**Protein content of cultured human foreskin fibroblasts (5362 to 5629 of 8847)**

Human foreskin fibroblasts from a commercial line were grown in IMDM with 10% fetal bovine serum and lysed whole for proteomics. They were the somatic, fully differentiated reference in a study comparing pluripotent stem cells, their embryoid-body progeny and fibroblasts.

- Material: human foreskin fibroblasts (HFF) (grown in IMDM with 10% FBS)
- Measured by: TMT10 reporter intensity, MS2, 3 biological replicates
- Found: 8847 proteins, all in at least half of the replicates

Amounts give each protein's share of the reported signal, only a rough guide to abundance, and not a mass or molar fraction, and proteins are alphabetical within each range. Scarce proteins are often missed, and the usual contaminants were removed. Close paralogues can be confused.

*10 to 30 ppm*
ABCC5 (ATP-binding cassette sub-family C member 5) [O15440]; ACAD11 (Acyl-CoA dehydrogenase family member 11) [Q709F0]; ACAD8 (Isobutyryl-CoA dehydrogenase, mitochondrial) [Q9UKU7]; ACTR8 (Actin-related protein 8) [Q9H981]; ACYP1 (Acylphosphatase-1) [P07311]; AGAP1 (Arf-GAP with GTPase, ANK repeat and PH domain-containing protein 1) [Q9UPQ3]; AGPAT4 (1-acyl-sn-glycerol-3-phosphate acyltransferase delta) [Q9NRZ5]; AGPAT5 (1-acyl-sn-glycerol-3-phosphate acyltransferase epsilon) [Q9NUQ2]; AKT3 (RAC-gamma serine/threonine-protein kinase) [Q9Y243]; ALAS1 (5-aminolevulinate synthase, non-specific, mitochondrial) [P13196]; ALG9 (Alpha-1,2-mannosyltransferase ALG9) [Q9H6U8]; ALKBH4 (Alpha-ketoglutarate-dependent dioxygenase alkB homolog 4) [Q9NXW9]; AMT (Aminomethyltransferase, mitochondrial) [P48728]; ANKRD27 (Ankyrin repeat domain-containing protein 27) [Q96NW4]; ANOS1 (Anosmin-1) [P23352]; ANXA8L1/ANXA8 (Annexin A8-like protein 1) [Q5VT79]; AP1S2 (AP-1 complex subunit sigma-2) [P56377]; ARHGAP24 (Rho GTPase-activating protein 24) [Q8N264]; ARHGEF6 (Rho guanine nucleotide exchange factor 6) [Q15052]; ARSB (Arylsulfatase B) [P15848]; ATF2 (Cyclic AMP-dependent transcription factor ATF-2) [P15336].
AURKB (Aurora kinase B) [Q96GD4]; BCKDHB (2-oxoisovalerate dehydrogenase subunit beta, mitochondrial) [P21953]; BCL7C (B-cell CLL/lymphoma 7 protein family member C) [Q8WUZ0]; BHMT (Betaine--homocysteine S-methyltransferase 1) [Q93088]; BID (BH3-interacting domain death agonist) [P55957]; BLOC1S5 (Biogenesis of lysosome-related organelles complex 1 subunit 5) [Q8TDH9]; BNIP3 (BCL2/adenovirus E1B 19 kDa protein-interacting protein 3) [Q12983]; C12orf57 (Protein C10) [Q99622]; C1orf50 (Uncharacterized protein C1orf50) [Q9BV19]; C3orf38 (Uncharacterized protein C3orf38) [Q5JPI3]; C6orf89 (Bombesin receptor-activated protein C6orf89) [Q6UWU4]; CARNMT1 (Carnosine N-methyltransferase) [Q8N4J0]; CASP8 (Caspase-8) [Q14790]; CCDC141 (Coiled-coil domain-containing protein 141) [Q6ZP82]; CCPG1 (Cell cycle progression protein 1) [Q9ULG6]; CDC20 (Cell division cycle protein 20 homolog) [Q12834]; CDC37L1 (Hsp90 co-chaperone Cdc37-like 1) [Q7L3B6]; CDH13 (Cadherin-13) [P55290]; CDO1 (Cysteine dioxygenase type 1) [Q16878]; CENPH (Centromere protein H) [Q9H3R5]; CENPU (Centromere protein U) [Q71F23].
CETN3 (Centrin-3) [O15182]; CFAP36 (Cilia- and flagella-associated protein 36) [Q96G28]; CHCHD6 (MICOS complex subunit MIC25) [Q9BRQ6]; CHLSN (Protein cholesin) [Q9BRJ6]; CISD1 (CDGSH iron-sulfur domain-containing protein 1) [Q9NZ45]; CNOT6L (CCR4-NOT transcription complex subunit 6-like) [Q96LI5]; COA6 (Cytochrome c oxidase assembly factor 6 homolog) [Q5JTJ3]; COQ9 (Ubiquinone biosynthesis protein COQ9, mitochondrial) [O75208]; COX7C (Cytochrome c oxidase subunit 7C, mitochondrial) [P15954]; CPE (Carboxypeptidase E) [P16870]; CREB1 (Cyclic AMP-responsive element-binding protein 1) [P16220]; CREB3L2 (Cyclic AMP-responsive element-binding protein 3-like protein 2) [Q70SY1]; CTNNAL1 (Alpha-catulin) [Q9UBT7]; CYP19A1 (Aromatase) [P11511]; CYRIA (CYFIP-related Rac1 interactor A) [Q9H0Q0]; DCAF6 (DDB1- and CUL4-associated factor 6) [Q58WW2]; DCLK1 (Serine/threonine-protein kinase DCLK1) [O15075]; DDX11 (ATP-dependent DNA helicase DDX11) [Q96FC9]; DDX49 (Probable ATP-dependent RNA helicase DDX49) [Q9Y6V7]; DHCR7 (7-dehydrocholesterol reductase) [Q9UBM7]; DHX34 (Probable ATP-dependent RNA helicase DHX34) [Q14147].
DHX35 (Probable ATP-dependent RNA helicase DHX35) [Q9H5Z1]; DMAC1 (Distal membrane-arm assembly complex protein 1) [Q96GE9]; DMAC2L (ATP synthase subunit s, mitochondrial) [Q99766]; DPH2 (2-(3-amino-3-carboxypropyl)histidine synthase subunit 2) [Q9BQC3]; DTNA (Dystrobrevin alpha) [Q9Y4J8]; DYNLT1 (Dynein light chain Tctex-type 1) [P63172]; EDIL3 (EGF-like repeat and discoidin I-like domain-containing protein 3) [O43854]; EED (Polycomb protein EED) [O75530]; ELL (RNA polymerase II elongation factor ELL) [P55199]; ELOVL5 (Very long chain fatty acid elongase 5) [Q9NYP7]; ENY2 (Transcription and mRNA export factor ENY2) [Q9NPA8]; EPHA4 (Ephrin type-A receptor 4) [P54764]; ERCC6 (DNA excision repair protein ERCC-6) [Q03468]; ERF (ETS domain-containing transcription factor ERF) [P50548]; ETNK1 (Ethanolamine kinase 1) [Q9HBU6]; EXOSC1 (Exosome complex component CSL4) [Q9Y3B2]; FAM3A (Protein FAM3A) [P98173]; FBXL19 (F-box/LRR-repeat protein 19) [Q6PCT2]; FER (Tyrosine-protein kinase Fer) [P16591]; FGD6 (FYVE, RhoGEF and PH domain-containing protein 6) [Q6ZV73]; FIG4 (Polyphosphoinositide phosphatase) [Q92562].
FMNL3 (Formin-like protein 3) [Q8IVF7]; FOXK2 (Forkhead box protein K2) [Q01167]; GAS6 (Growth arrest-specific protein 6) [Q14393]; GATC (Glutamyl-tRNA(Gln) amidotransferase subunit C, mitochondrial) [O43716]; GDAP1 (Ganglioside-induced differentiation-associated protein 1) [Q8TB36]; GEMIN7 (Gem-associated protein 7) [Q9H840]; GINS1 (DNA replication complex GINS protein PSF1) [Q14691]; GINS4 (DNA replication complex GINS protein SLD5) [Q9BRT9]; GLCCI1 (Glucocorticoid-induced transcript 1 protein) [Q86VQ1]; GMNN (Geminin) [O75496]; GNG2 (Guanine nucleotide-binding protein G(I)/G(S)/G(O) subunit gamma-2) [P59768]; GPR89B/GPR89A (Golgi pH regulator B) [P0CG08]; GRPEL2 (GrpE protein homolog 2, mitochondrial) [Q8TAA5]; GSTZ1 (Maleylacetoacetate isomerase) [O43708]; GTSE1 (G2 and S phase-expressed protein 1) [Q9NYZ3]; GUSB (Beta-glucuronidase) [P08236]; GYG2 (Glycogenin-2) [O15488]; HAUS2 (HAUS augmin-like complex subunit 2) [Q9NVX0]; HDAC3 (Histone deacetylase 3) [O15379]; HLCS (Biotin--protein ligase) [P50747]; HMGXB4 (HMG domain-containing protein 4) [Q9UGU5].
HNMT (Histamine N-methyltransferase) [P50135]; HOMER1 (Homer protein homolog 1) [Q86YM7]; HPDL (4-hydroxyphenylpyruvate dioxygenase-like protein) [Q96IR7]; IDUA (Alpha-L-iduronidase) [P35475]; IFI35 (Interferon-induced 35 kDa protein) [P80217]; IFIT2 (Interferon-induced protein with tetratricopeptide repeats 2) [P09913]; IFITM3 (Interferon-induced transmembrane protein 3) [Q01628]; IFNGR1 (Interferon gamma receptor 1) [P15260]; IGDCC4 (Immunoglobulin superfamily DCC subclass member 4) [Q8TDY8]; IRF6 (Interferon regulatory factor 6) [O14896]; ISCA2 (Iron-sulfur cluster assembly 2 homolog, mitochondrial) [Q86U28]; ITPKC (Inositol-trisphosphate 3-kinase C) [Q96DU7]; JAGN1 (Protein jagunal homolog 1) [Q8N5M9]; KANSL1 (KAT8 regulatory NSL complex subunit 1) [Q7Z3B3]; KANSL3 (KAT8 regulatory NSL complex subunit 3) [Q9P2N6]; LARP6 (La-related protein 6) [Q9BRS8]; LENG8 (Leukocyte receptor cluster member 8) [Q96PV6]; LIMCH1 (LIM and calponin homology domains-containing protein 1) [Q9UPQ0]; LIMD2 (LIM domain-containing protein 2) [Q9BT23]; LRCH1 (Leucine-rich repeat and calponin homology domain-containing protein 1) [Q9Y2L9]; LRCH2 (Leucine-rich repeat and calponin homology domain-containing protein 2) [Q5VUJ6].
LRCH4 (Leucine-rich repeat and calponin homology domain-containing protein 4) [O75427]; LRRC32 (Transforming growth factor beta activator LRRC32) [Q14392]; LUM (Lumican) [P51884]; MAN2B2 (Epididymis-specific alpha-mannosidase) [Q9Y2E5]; MAP2K7 (Dual specificity mitogen-activated protein kinase kinase 7) [O14733]; MAPK9 (Mitogen-activated protein kinase 9) [P45984]; MAPKAP1 (Target of rapamycin complex 2 subunit MAPKAP1) [Q9BPZ7]; MBD4 (Methyl-CpG-binding domain protein 4) [O95243]; MCC (Colorectal mutant cancer protein) [P23508]; MED4 (Mediator of RNA polymerase II transcription subunit 4) [Q9NPJ6]; MEGF8 (Multiple epidermal growth factor-like domains protein 8) [Q7Z7M0]; METTL18 (Histidine protein methyltransferase 1 homolog) [O95568]; MFAP2 (Microfibrillar-associated protein 2) [P55001]; MGAT4B (Alpha-1,3-mannosyl-glycoprotein 4-beta-N-acetylglucosaminyltransferase B) [Q9UQ53]; MGRN1 (E3 ubiquitin-protein ligase MGRN1) [O60291]; Mgu (Uroporphyrinogen-III synthase) [P10746]; MIS12 (Protein MIS12 homolog) [Q9H081]; MLYCD (Malonyl-CoA decarboxylase, mitochondrial) [O95822]; MRPL43 (Large ribosomal subunit protein mL43) [Q8N983]; MRPL51 (Large ribosomal subunit protein mL51) [Q4U2R6]; MRPL57 (Large ribosomal subunit protein mL63) [Q9BQC6].
MRPS26 (Small ribosomal subunit protein mS26) [Q9BYN8]; MSI1 (RNA-binding protein Musashi homolog 1) [O43347]; MSRB2 (Methionine-R-sulfoxide reductase B2, mitochondrial) [Q9Y3D2]; MSRB3 (Peptide-methionine (R)-S-oxide reductase) [F5H6G9]; MTMR14 (Phosphatidylinositol-3,5-bisphosphate 3-phosphatase MTMR14) [Q8NCE2]; MTRES1 (Mitochondrial transcription rescue factor 1) [Q9P0P8]; MVK (Mevalonate kinase) [Q03426]; MZT2B (Mitotic-spindle organizing protein 2B) [Q6NZ67]; NAA38 (N-alpha-acetyltransferase 38, NatC auxiliary subunit) [Q9BRA0]; NAT14 (Probable N-acetyltransferase 14) [Q8WUY8]; NDFIP1 (NEDD4 family-interacting protein 1) [Q9BT67]; NDST1 (Bifunctional heparan sulfate N-deacetylase/N-sulfotransferase 1) [P52848]; NDUFB5 (NADH dehydrogenase [ubiquinone] 1 beta subcomplex subunit 5, mitochondrial) [O43674]; NDUFB7 (NADH dehydrogenase [ubiquinone] 1 beta subcomplex subunit 7) [P17568]; NOTCH1 (Neurogenic locus notch homolog protein 1) [P46531]; NR2C2AP (Nuclear receptor 2C2-associated protein) [Q86WQ0]; NSMCE3 (Non-structural maintenance of chromosomes element 3 homolog) [Q96MG7]; NUS1 (Dehydrodolichyl diphosphate synthase complex subunit NUS1) [Q96E22]; ODF2 (Outer dense fiber protein 2) [Q5BJF6]; ORC6 (Origin recognition complex subunit 6) [Q9Y5N6]; PANK1 (Pantothenate kinase 1) [Q8TE04].
PCDHGC3 (Protocadherin gamma-C3) [Q9UN70]; PCMTD2 (Protein-L-isoaspartate O-methyltransferase domain-containing protein 2) [Q9NV79]; PDSS2 (All trans-polyprenyl-diphosphate synthase PDSS2) [Q86YH6]; PDZD4 (PDZ domain-containing protein 4) [Q76G19]; PEX5 (Peroxisomal targeting signal 1 receptor) [P50542]; PFDN4 (Prefoldin subunit 4) [Q9NQP4]; PGGT1B (Geranylgeranyl transferase type-1 subunit beta) [P53609]; PIAS4 (E3 SUMO-protein ligase PIAS4) [Q8N2W9]; PLXNA2 (Plexin-A2) [O75051]; PM20D2 (Xaa-Arg dipeptidase) [Q8IYS1]; POLE3 (DNA polymerase epsilon subunit 3) [Q9NRF9]; POLG (DNA polymerase subunit gamma-1) [P54098]; PRDM2 (PR domain zinc finger protein 2) [Q13029]; PRNP (Major prion protein) [P04156]; PROM1 (Prominin-1) [O43490]; PSMB10 (Proteasome subunit beta type-10) [P40306]; PTGR2 (Prostaglandin reductase 2) [Q8N8N7]; PWWP2A (PWWP domain-containing protein 2A) [Q96N64]; RAB11FIP4 (Rab11 family-interacting protein 4) [Q86YS3]; RAB17 (Ras-related protein Rab-17) [Q9H0T7]; RAB27A (Ras-related protein Rab-27A) [P51159].
RAD23A (UV excision repair protein RAD23 homolog A) [P54725]; RAP1A (Ras-related protein Rap-1A) [P62834]; RCOR3 (REST corepressor 3) [Q9P2K3]; REEP4 (Receptor expression-enhancing protein 4) [Q9H6H4]; RETREG3 (Reticulophagy regulator 3) [Q86VR2]; RGL2 (Ral guanine nucleotide dissociation stimulator-like 2) [O15211]; RIDA (2-iminobutanoate/2-iminopropanoate deaminase) [P52758]; RYBP (RING1 and YY1-binding protein) [Q8N488]; SARAF (Store-operated calcium entry-associated regulatory factor) [Q96BY9]; SCLY (Selenocysteine lyase) [Q96I15]; SCO1 (Protein SCO1 homolog, mitochondrial) [O75880]; SDSL (Serine dehydratase-like) [Q96GA7]; SEPTIN3 (Neuronal-specific septin-3) [Q9UH03]; SERINC1 (Serine incorporator 1) [Q9NRX5]; SGCD (Delta-sarcoglycan) [Q92629]; SHCBP1 (SHC SH2 domain-binding protein 1) [Q8NEM2]; SIAE (Sialate O-acetylesterase) [Q9HAT2]; SIK3 (Serine/threonine-protein kinase SIK3) [Q9Y2K2]; SIKE1 (Suppressor of IKBKE 1) [Q9BRV8]; SLBP (Histone RNA hairpin-binding protein) [Q14493]; SLC19A1 (Reduced folate transporter) [P41440].
SLC7A6OS (Probable RNA polymerase II nuclear localization protein SLC7A6OS) [Q96CW6]; SNRNP27 (U4/U6.U5 small nuclear ribonucleoprotein 27 kDa protein) [Q8WVK2]; SNX15 (Sorting nexin-15) [Q9NRS6]; SOX4 (Transcription factor SOX-4) [Q06945]; ST14 (Suppressor of tumorigenicity 14 protein) [Q9Y5Y6]; STARD10 (START domain-containing protein 10) [Q9Y365]; STBD1 (Starch-binding domain-containing protein 1) [O95210]; STMN2 (Stathmin-2) [Q93045]; SUMF1 (Formylglycine-generating enzyme) [Q8NBK3]; SYNM (Synemin) [O15061]; SYVN1 (E3 ubiquitin-protein ligase synoviolin) [Q86TM6]; TACSTD2 (Tumor-associated calcium signal transducer 2) [P09758]; TADA3 (Transcriptional adapter 3) [O75528]; TAP1 (Antigen peptide transporter 1) [Q03518]; TBC1D17 (TBC1 domain family member 17) [Q9HA65]; TCF12 (Transcription factor 12) [Q99081]; TDRP (Testis development-related protein) [Q86YL5]; TEAD1 (Transcriptional enhancer factor TEF-1) [P28347]; TEFM (Transcription elongation factor, mitochondrial) [Q96QE5]; TERF1 (Telomeric repeat-binding factor 1) [P54274]; TERF2IP (Telomeric repeat-binding factor 2-interacting protein 1) [Q9NYB0].
TGFBR2 (TGF-beta receptor type-2) [P37173]; TGIF1 (Homeobox protein TGIF1) [Q15583]; TMA16 (Translation machinery-associated protein 16) [Q96EY4]; TMA7/TMA7B (Translation machinery-associated protein 7) [Q9Y2S6]; TMBIM6 (Bax inhibitor 1) [P55061]; TMED5 (Transmembrane emp24 domain-containing protein 5) [Q9Y3A6]; TMEM126A (Transmembrane protein 126A) [Q9H061]; TMEM181 (Transmembrane protein 181) [Q9P2C4]; TMEM59 (Transmembrane protein 59) [Q9BXS4]; TMUB1 (Transmembrane and ubiquitin-like domain-containing protein 1) [Q9BVT8]; TNFAIP3 (Tumor necrosis factor alpha-induced protein 3) [P21580]; TNFRSF12A (Tumor necrosis factor receptor superfamily member 12A) [Q9NP84]; TNRC6A (Trinucleotide repeat-containing gene 6A protein) [Q8NDV7]; TOE1 (Target of EGR1 protein 1) [Q96GM8]; TOR4A (Torsin-4A) [Q9NXH8]; TRIM27 (Zinc finger protein RFP) [P14373]; TRIM59 (Tripartite motif-containing protein 59) [Q8IWR1]; TRIM65 (E3 ubiquitin-protein ligase TRIM65) [Q6PJ69]; TSC22D4 (TSC22 domain family protein 4) [Q9Y3Q8]; TSEN2 (tRNA-splicing endonuclease subunit Sen2) [Q8NCE0]; TSEN34 (tRNA-splicing endonuclease subunit Sen34) [Q9BSV6].
TSPAN31 (Tetraspanin-31) [Q12999]; TSSC4 (U5 small nuclear ribonucleoprotein TSSC4) [Q9Y5U2]; TTC19 (Tetratricopeptide repeat protein 19, mitochondrial) [Q6DKK2]; UBE2D1/UBE2D4 (Ubiquitin-conjugating enzyme E2 D1) [P51668]; UBE2F (NEDD8-conjugating enzyme UBE2F) [Q969M7]; UIMC1 (BRCA1-A complex subunit RAP80) [Q96RL1]; UNC119 (Protein unc-119 homolog A) [Q13432]; UNG (Uracil-DNA glycosylase) [P13051]; UQCC1 (Ubiquinol-cytochrome c reductase complex assembly factor 1) [Q9NVA1]; URI1 (Unconventional prefoldin RPB5 interactor 1) [O94763]; UVRAG (UV radiation resistance-associated gene protein) [Q9P2Y5]; VAT1L (Synaptic vesicle membrane protein VAT-1 homolog-like) [Q9HCJ6]; VLDLR (Very low-density lipoprotein receptor) [P98155]; WDFY2 (WD repeat and FYVE domain-containing protein 2) [Q96P53]; WDR20 (WD repeat-containing protein 20) [Q8TBZ3]; YEATS4 (YEATS domain-containing protein 4) [O95619].